Title: MTHFD2 – Bifunctional methylenetetrahydrofolate dehydrogenase/cyclohydrolase, mitochondrial, Homo sapiens (entries 1 to 280 of 840)

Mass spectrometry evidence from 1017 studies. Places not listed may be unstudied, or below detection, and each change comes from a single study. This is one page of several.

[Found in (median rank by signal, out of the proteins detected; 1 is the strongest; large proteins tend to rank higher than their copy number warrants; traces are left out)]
thoracic aorta: #360 of 6800 (1 study)
lymphoma cell lines: #420 of 9100 (1 study)
QBI-293 cells: #430 of 7000 (1 study)
pancreatic cancer cells: #400 of 6300 (3 studies, 390 to 1100)
mature monocyte-derived dendritic cells: #320 of 3800 (1 study)
Flp-In T-REx 293 cells: #510 of 8300 (1 study)
LUHMES cells: #450 of 4700 (2 studies, 370 to 540)
HFFF2 cells (Homo sapiens with Human betaherpesvirus 5): #550 of 6800 (1 study)
NCI-H23 cells: #490 of 5400 (2 studies, 340 to 630)
CD8+ CAR-T cells: #530 of 6400 (1 study)
ERα-CALUX cells: #480 of 4700 (1 study)
AMO-1 cells: #450 of 3900 (2 studies, 340 to 570)
NCI-H2030 cells: #550 of 5600 (2 studies, 460 to 650)
CaOV3 cells: #530 of 5000 (1 study)
PSN1 cells: #700 of 8900 (1 study)
cultured cancer cells: #690 of 8300 (1 study)
RD cells: #680 of 7700 (2 studies, 470 to 890)
fibroblasts (Homo sapiens with human cytomegalovirus): #630 of 6600 (1 study)
colon cancer cells: #610 of 6100 (1 study)
SW1463 cells: #730 of 8600 (1 study)
mature monocyte-derived dendritic cells (Homo sapiens with human herpesvirus 2): #500 of 3800 (1 study)
mature monocyte-derived dendritic cells (Homo sapiens with human herpesvirus 1): #500 of 3800 (1 study)
H1688 cells: #380 of 2200 (1 study)
NIH:OVCAR-3 cells: #590 of 4900 (1 study)
LN-229 cells: #460 of 2900 (1 study)
CD4+ CAR-T cells: #610 of 5100 (1 study)
LN-18 cells: #410 of 2300 (1 study)
prostate cancer cells: #790 of 8400 (2 studies, 680 to 900)
Ramos cells: #580 of 4500 (5 studies, 370 to 930)
monocyte-derived mature dendritic cells: #540 of 3900 (1 study)
HMC3 cells: #780 of 8100 (2 studies, 760 to 800)
H4 cells: #640 of 5100 (1 study)
T2 cells: #620 of 4700 (1 study)
SIG-M5 cells: #690 of 5800 (1 study)
NCI-H1650 cells: #520 of 3300 (1 study)
OPM-2 cells: #830 of 8100 (1 study)
RH36 cells: #620 of 4300 (1 study)
MKL-1 cells (Homo sapiens with Merkel cell polyomavirus): #590 of 3900 (1 study)
HCT116 cells: #690 of 5300 (33 studies, middle half 540 to 1000)
LP-1 cells: #860 of 8100 (1 study)
KMS-34 cells: #660 of 4700 (1 study)
HD-MB03 cells: #640 of 4300 (2 studies, 430 to 850)
fibroblasts (Homo sapiens with Human betaherpesvirus 5): #810 of 6900 (1 study)
HEL cells: #730 of 5500 (1 study)
giant cell tumor of bone cells: #830 of 7000 (1 study)
HEL92.1.7 cells: #760 of 5800 (1 study)
HEK293T cells (Homo sapiens with Severe acute respiratory syndrome coronavirus 2): #740 of 5200 (1 study)
PEO1 cells: #810 of 6300 (1 study)
SET-2 cells: #800 of 5900 (1 study)
HCC827 cells: #700 of 4500 (2 studies, 540 to 860)
Hep3B2.1-7 cells: #860 of 6600 (1 study)
pluripotent stem cells: #800 of 5600 (1 study)
Calu-3 cells: #920 of 7400 (2 studies, 740 to 1100)
NCI-H660 cells: #1000 of 9500 (1 study)
Panc-1 cells: #810 of 5600 (8 studies, middle half 770 to 920)
NT2 cells: #840 of 6100 (2 studies, 660 to 1000)
SK-MEL-2 cells: #890 of 6600 (1 study)
monocyte-derived mature dendritic cells (Homo sapiens with Human alphaherpesvirus 2): #690 of 3900 (1 study)
SW1990 cells: #930 of 7000 (1 study)
SK-MEL-147 cells: #1000 of 8000 (1 study)
SUM159PT cells: #830 of 5600 (6 studies, 470 to 2500)
H460 cells: #780 of 4800 (2 studies, 600 to 960)
LS180 cells: #1200 of 11000 (1 study)
THP-1 macrophages (Homo sapiens with Vaccinia virus): #980 of 7200 (1 study)
U2OS cells: #810 of 4800 (20 studies, middle half 670 to 1100)
HAP1 cells: #970 of 7000 (12 studies, middle half 720 to 1100)
gastric cancer cell lines: #1000 of 7500 (1 study)
BT12 cells: #560 of 2400 (1 study)
A375R cells: #880 of 5600 (1 study)
monocyte-derived mature dendritic cells (Homo sapiens with Human alphaherpesvirus 1): #730 of 3900 (1 study)
A2780 cells: #910 of 6100 (4 studies, 530 to 1200)
HEK293A cells: #770 of 4400 (1 study)
Jurkat cells: #880 of 5600 (19 studies, middle half 740 to 1100)
OV231 cells: #1000 of 7200 (1 study)
SKM-1 cells: #930 of 6000 (1 study)
HK-2 cells: #820 of 4600 (2 studies, 630 to 1000)
RS4;11 cells: #920 of 5800 (1 study)
A549 cells (Homo sapiens with Human adenovirus C serotype 5): #910 of 5600 (1 study)
HFFF2 cells: #1000 of 6700 (1 study)
GSC456 glioblastoma stem cells: #1000 of 7000 (1 study)
SW620 cells: #1000 of 6500 (5 studies, 830 to 1200)
KG-1 cells: #970 of 6000 (1 study)
CD4+ T cells: #1100 of 7700 (3 studies, 530 to 1800)
iPSC-derived endothelial cells: #1000 of 6700 (1 study)
MD55A3 cells: #1100 of 7700 (1 study)
SK-MEL-28 cells: #1100 of 7000 (2 studies, 750 to 1400)
SNU-423 cells: #1000 of 6600 (1 study)
CuFi-5 cells: #770 of 3700 (1 study)
KURAMOCHI cells: #910 of 5100 (1 study)
WaGa cells (Homo sapiens with Merkel cell polyomavirus): #830 of 4200 (1 study)
RC-K8 cells: #1100 of 7800 (1 study)
MOLM-13 cells: #990 of 5800 (3 studies, 450 to 1200)
HCT-15 cells: #1000 of 5900 (2 studies, 800 to 1200)
NALM-6 cells: #1200 of 8100 (1 study)
BE(2)-C cells: #970 of 5400 (2 studies, 820 to 1100)
SD-1 cells: #990 of 5700 (1 study)
RPMI-8226 cells: #920 of 4900 (3 studies, 910 to 1300)
MelJuSo cells: #940 of 5000 (2 studies, 790 to 1100)
HEK293T cells: #960 of 5300 (46 studies, middle half 740 to 1200)
SNU-C5 cells (Homo sapiens with Escherichia coli): #1300 of 9100 (1 study)
Ishikawa cells: #980 of 5400 (2 studies, 530 to 1400)
KM12C cells: #1100 of 6800 (1 study)
AC16 cells: #1100 of 6500 (2 studies, 920 to 1200)
OVSAHO cells: #950 of 5000 (1 study)
HUVEC-CS cells: #1000 of 5900 (1 study)
induced pluripotent stem cells: #1200 of 7200 (19 studies, middle half 940 to 1400)
OMM2.5 cells: #780 of 3400 (1 study)
A549-ACE2 cells: #1000 of 5700 (3 studies, 500 to 1100)
SNU-C5 cells: #1200 of 8000 (1 study)
A549 cells (Homo sapiens with Influenza A virus): #1200 of 7100 (4 studies, 430 to 2400)
A549-ACE2 cells (Homo sapiens with Severe acute respiratory syndrome-related coronavirus): #1000 of 5700 (1 study)
OMM2.3 cells: #790 of 3300 (1 study)
SW480 cells: #1100 of 6700 (8 studies, middle half 600 to 1300)
HepG2 cells: #1100 of 6000 (20 studies, middle half 690 to 1400)
EOL-1 cells: #1100 of 5900 (1 study)
H1944 cells: #720 of 2700 (1 study)
451Lu cells: #870 of 4000 (1 study)
H1299 cells: #1200 of 7300 (3 studies, 730 to 1200)
SU.86.86 cells: #1200 of 7900 (1 study)
DU145 cells: #1100 of 6200 (2 studies, 600 to 1600)
colorectal cancer organoids: #960 of 4600 (4 studies, 420 to 2200)
OV81.2 cells: #1200 of 7200 (1 study)
293T cells: #1000 of 5400 (2 studies, 680 to 1400)
A549-ACE2 cells (Homo sapiens with Severe acute respiratory syndrome coronavirus 2): #1100 of 5700 (3 studies, 510 to 1200)
OVCAR-3 cells: #1200 of 7300 (3 studies, 1200 to 1400)
HFFF-TERT fibroblasts (Homo sapiens with human cytomegalovirus): #1100 of 5800 (1 study)
SeAx cells: #840 of 3500 (1 study)
glioblastoma cells: #1000 of 5400 (4 studies, 720 to 3900)
RMG-1 cells: #720 of 2500 (1 study)
IMR-32 cells: #810 of 3200 (1 study)
ES-2 cells: #1000 of 4800 (1 study)
K562 cells: #1100 of 6000 (22 studies, middle half 870 to 1400)
MM.1S cells: #1100 of 5600 (8 studies, middle half 810 to 1600)
A431/CCKBR cells: #860 of 3500 (1 study)
H441 cells: #1300 of 7600 (3 studies, 1100 to 1300)
urothelial cells: #1300 of 7500 (1 study)
cytotrophoblast progenitor cells: #790 of 2900 (1 study)
H4 neuroglioma cells: #860 of 3500 (1 study)
urothelial cells (Homo sapiens with BK polyomavirus): #1300 of 7500 (1 study)
LPS141 cells: #1200 of 6600 (1 study)
KM12SM cells: #1200 of 6700 (1 study)
DKFZ-BT40 cells: #1100 of 5600 (1 study)
SaOS-2 cells: #1100 of 5400 (2 studies, 800 to 1400)
MM6 cells: #1100 of 5900 (1 study)
SF188 cells: #780 of 2800 (1 study)
Huh7 xenograft tumor (Homo sapiens with Mus musculus): #990 of 4400 (1 study)
HT-1080 cells: #1100 of 5000 (5 studies, 810 to 2400)
MIA PaCa-2 cells: #1100 of 5100 (13 studies, middle half 660 to 1300)
PLB-985 cells: #1200 of 5900 (1 study)
H1792 cells: #820 of 2900 (1 study)
MEG-01 cells: #1300 of 7300 (2 studies, 1000 to 1600)
143B cells: #1000 of 4500 (1 study)
RKO cells: #1100 of 5200 (9 studies, middle half 910 to 1400)
pancreatic stellate cells: #1000 of 4200 (1 study)
LNCaP cells: #1100 of 5000 (8 studies, middle half 960 to 1600)
C3A cells: #910 of 3400 (1 study)
1321N1 cells: #1600 of 11000 (1 study)
WM-266-4 cells: #770 of 2500 (1 study)
Flp-In 293 cells: #1400 of 7700 (1 study)
SEM cells: #1400 of 8100 (1 study)
HEK293 Flp-In cells: #1500 of 8400 (1 study)
SiHa cells (Homo sapiens with Human papillomavirus type 16): #1000 of 3900 (1 study)
Mono-Mac-6 cells: #1200 of 6000 (1 study)
HFFF-TERT fibroblasts (Homo sapiens with Human betaherpesvirus 5): #1300 of 7000 (2 studies, 1200 to 1400)
blastocyst: #1200 of 5800 (1 study)
293T cells (Homo sapiens with Severe acute respiratory syndrome coronavirus 2): #1400 of 7600 (1 study)
osteosarcoma cells: #1400 of 7100 (1 study)
DLD-1 cells: #1000 of 3800 (9 studies, middle half 970 to 1200)
OCI-AML3 cells: #1000 of 4100 (3 studies, 950 to 1400)
THP-1 cells (Homo sapiens with Mycobacterium marinum): #900 of 3100 (1 study)
1411H cells: #740 of 2100 (1 study)
HEK293 cells: #1200 of 5700 (48 studies, middle half 900 to 1500)
Caco-2 cells: #1100 of 4500 (5 studies, 560 to 2100)
Panc 10.05 cells: #1200 of 5500 (1 study)
BLM cells: #1400 of 7700 (1 study)
cancer cell lines: #1400 of 6900 (2 studies, 1300 to 1500)
HL-60 cells: #1200 of 5400 (5 studies, 610 to 2600)
IGROV1 cells: #1200 of 5200 (1 study)
iPS cells: #1400 of 7100 (2 studies, 1000 to 1800)
HMy2.C1R cells: #1500 of 7700 (1 study)
hematopoietic stem cells: #980 of 3500 (1 study)
HSC-6 cells: #950 of 3200 (1 study)
MCF10A cells: #1300 of 5600 (9 studies, middle half 1000 to 1600)
Caki-1 cells: #880 of 2800 (2 studies, 620 to 1100)
trophectoderm-like cells: #1600 of 8600 (1 study)
ME-1 cells: #1300 of 5800 (1 study)
T-REx-293 cells: #1400 of 7100 (2 studies, 1300 to 1600)
A431 cells: #1300 of 6200 (4 studies, 770 to 1600)
T24 cells: #1300 of 5700 (3 studies, 1200 to 1800)
intrahepatic cholangiocarcinoma cell lines: #890 of 2700 (1 study)
A375 cells: #1300 of 5900 (14 studies, middle half 820 to 1700)
COR-L24 cells: #1600 of 8500 (1 study)
A549 cells: #1400 of 6300 (27 studies, middle half 1100 to 1900)
lymphoblastoid cells: #1000 of 3600 (2 studies, 1000 to 1100)
THP-1 macrophages: #1200 of 4900 (7 studies, 950 to 2400)
A549 cells (Homo sapiens with Influenza B virus): #1300 of 5300 (1 study)
KGN cells: #1100 of 4200 (2 studies, 1100 to 1200)
HSMM-C3 cells: #1100 of 4100 (1 study)
JHOC-5 cells: #1500 of 6900 (2 studies, 1200 to 1700)
SK-N-BE(2) cells (Homo sapiens with Human alphaherpesvirus 3): #1300 of 5600 (1 study)
neuroblastoma cells: #920 of 2700 (2 studies, 750 to 1100)
bladder cancer cell lines: #1200 of 4900 (1 study)
SK-HEP-1 cells: #1100 of 3600 (1 study)
PANC-1 and stellate cell co-culture: #840 of 2200 (1 study)
ACHN cells: #1000 of 3400 (1 study)
Kasumi-1 cells: #1200 of 4200 (3 studies, 1100 to 1500)
T47D cells: #1200 of 4300 (8 studies, middle half 960 to 1300)
JSQ-3 cells: #1000 of 3300 (1 study)
BeWo b30 cells: #1100 of 4000 (1 study)
bone marrow mesenchymal stromal cells: #1300 of 4800 (2 studies, 1000 to 1500)
BT-474 cells: #1400 of 5800 (4 studies, 1200 to 2600)
UT-7 cells: #1400 of 5900 (1 study)
AGS cells: #1300 of 5300 (3 studies, 1000 to 1700)
urothelial tumor cells: #1100 of 3700 (1 study)
tumor pericytes: #1400 of 5600 (1 study)
cervical squamous cell carcinoma cells: #1500 of 6300 (1 study)
KG-1a cells: #1400 of 6000 (1 study)
PeTa cells: #1100 of 3700 (1 study)
LS174T cells: #1300 of 4700 (2 studies, 1000 to 1500)
T cells: #1100 of 3900 (6 studies, 630 to 1400)
HBEC3-KT cells: #1200 of 4600 (1 study)
LNCaP AI cells: #1500 of 6700 (1 study)
monocyte-derived macrophages: #1300 of 5000 (8 studies, middle half 990 to 1900)
iPSC-derived cardiomyocytes: #1500 of 6200 (5 studies, 890 to 2400)
MV4-11 cells: #1500 of 6300 (6 studies, 1100 to 2300)
22Rv1 cells: #1300 of 5100 (8 studies, middle half 1100 to 2000)
PC-3 cells: #1400 of 5800 (10 studies, middle half 1200 to 1800)
OCI-AML2 cells: #1200 of 4400 (2 studies, 1200 to 1300)
hepatic stellate cells: #1500 of 6400 (1 study)
A549 cells (Homo sapiens with Severe acute respiratory syndrome coronavirus 2): #1200 of 4100 (4 studies, 1200 to 2900)
HCC1937 cells: #1200 of 4100 (1 study)
RPE1 cells: #1000 of 3000 (5 studies, 770 to 1500)
iPSC-derived cardiac cells: #1600 of 6800 (1 study)
MOLT-4 cells: #1400 of 5600 (2 studies, 1200 to 1700)
MOLT-16 cells: #1100 of 3400 (1 study)
N/TERT-1 keratinocytes: #1600 of 6900 (1 study)
ChiPS4 cells: #1200 of 3900 (1 study)
OCI-AML5 cells: #1500 of 5900 (1 study)
ML-2 cells: #1500 of 5800 (1 study)
A1847 cells: #1300 of 4400 (1 study)
EA.hy926 cells: #1700 of 7900 (2 studies, 1400 to 2000)
NB4 cells: #1300 of 4900 (2 studies, 890 to 1800)
Calu-3 cells (Homo sapiens with Severe acute respiratory syndrome coronavirus 2): #1700 of 7400 (4 studies, 740 to 2600)
A549 cells (Homo sapiens with Simian adenovirus Y25 with Severe acute respiratory syndrome coronavirus 2): #1500 of 6400 (1 study)
EGI-1 cells: #1500 of 5800 (1 study)
HT-29 cells: #1600 of 7100 (6 studies, 590 to 2800)
N/TERT keratinocytes: #1300 of 4700 (1 study)
astrocytes (Homo sapiens with Human immunodeficiency virus 1 with Severe acute respiratory syndrome coronavirus 2): #1500 of 5600 (1 study)
A549-hACE2 cells (Homo sapiens with Severe acute respiratory syndrome coronavirus 2): #1600 of 6700 (1 study)
BT-20 cells: #1500 of 6000 (2 studies)
iPSC-derived cardiomyocyte differentiation culture: #1300 of 4400 (1 study)
OVCAR-8 cells: #1500 of 6000 (3 studies, 1200 to 2600)
VM-Cub-1 cells: #960 of 2400 (1 study)
SCaBER cells: #1400 of 5400 (1 study)
SU-DIPGXIII cells: #1000 of 2600 (1 study)
mammary epithelial and breast cancer cell lines: #1300 of 4300 (1 study)
adipose-derived stem cells: #1100 of 3100 (1 study)
UM-UC-3 cells: #1300 of 4100 (2 studies, 1200 to 1300)
MEL202 R625G-DEG cells: #1800 of 7900 (1 study)
stem cell-derived cerebral organoids: #1500 of 5600 (1 study)
NCH82 cells: #1000 of 2600 (1 study)
SQ20B cells: #1100 of 3200 (1 study)
cholangiocytes: #1800 of 7500 (1 study)
Huh7 cells: #1700 of 7300 (10 studies, middle half 1300 to 2300)
UMRC-2 cells: #1000 of 2400 (1 study)
HFF cells infected with parasites (Toxoplasma gondii with Homo sapiens): #1300 of 4000 (1 study)
RD cells (Homo sapiens with Enterovirus A71): #1000 of 2600 (1 study)
naive pluripotent stem cells: #1300 of 4300 (1 study)
iPSC-derived neurons: #1700 of 6800 (6 studies, 950 to 3200)
low-grade serous ovarian carcinoma cell lines: #1500 of 5500 (1 study)
MCF-7 cells: #1400 of 4700 (29 studies, middle half 900 to 1900)
renal proximal tubular epithelial cells (Homo sapiens with BK polyomavirus): #1800 of 7500 (1 study)
fibroblasts (Homo sapiens with Murine respirovirus): #1800 of 7300 (1 study)
A-498 cells: #1500 of 5300 (2 studies, 1300 to 1700)
SK-MEL-239 cells: #1400 of 4700 (1 study)
fibroblasts: #1600 of 5700 (6 studies, 1000 to 1900)
HepAD38 cells: #1400 of 4400 (1 study)
U-87 MG cells: #1500 of 5200 (4 studies, 1200 to 1700)
HLE-B3 cells: #1400 of 4600 (1 study)
SKOV3-IP1 cells: #1700 of 6300 (1 study)